## Human HEK293 mitoplasts lacking ATP synthase subunits c and OSCP, with and without additional ATPAF2 deletion

Mitoplasts were prepared from HEK293 cells lacking ATP synthase subunit c and the OSCP subunit, a background in which the catalytic F1-module can form but cannot attach to the membrane-bound part of the enzyme. This line was compared with a derivative in which ATPAF2 was also disrupted. ATPAF2 is an assembly factor that chaperones the α-subunits during construction of the F1-module.

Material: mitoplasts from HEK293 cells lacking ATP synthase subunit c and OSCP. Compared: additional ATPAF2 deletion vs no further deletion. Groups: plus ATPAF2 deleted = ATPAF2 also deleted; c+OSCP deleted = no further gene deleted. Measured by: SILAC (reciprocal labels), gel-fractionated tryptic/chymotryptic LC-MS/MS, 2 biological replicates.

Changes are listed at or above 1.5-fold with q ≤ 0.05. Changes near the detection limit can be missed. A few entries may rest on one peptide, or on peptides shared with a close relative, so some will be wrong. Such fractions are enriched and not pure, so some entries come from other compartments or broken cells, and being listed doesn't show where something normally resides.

Of 3265 proteins compared, none was higher and 5 lower in “plus ATPAF2 deleted” than in “c+OSCP deleted”.

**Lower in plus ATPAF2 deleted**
Symbol	Protein id	Protein name	Factor	Same direction in
ATP5F1C	P36542	ATP synthase F(1) complex subunit gamma, mitochondrial	15×	2/2
ATP5F1A	P25705	ATP synthase F(1) complex subunit alpha, mitochondrial	14×	2/2
ATP5F1B	P06576	ATP synthase F(1) complex subunit beta, mitochondrial	5×	2/2
ATP5F1D	P30049	ATP synthase F(1) complex subunit delta, mitochondrial	5×	2/2
ATP5F1E/ATP5F1EP2	P56381	ATP synthase F(1) complex subunit epsilon, mitochondrial	4.6×	2/2

All five F1-module subunits (α, β, γ, δ and ε) drop, with α and γ falling furthest. This fits a failure to build F1, after which the unassembled subunits are degraded. The lines are separately derived CRISPR clones.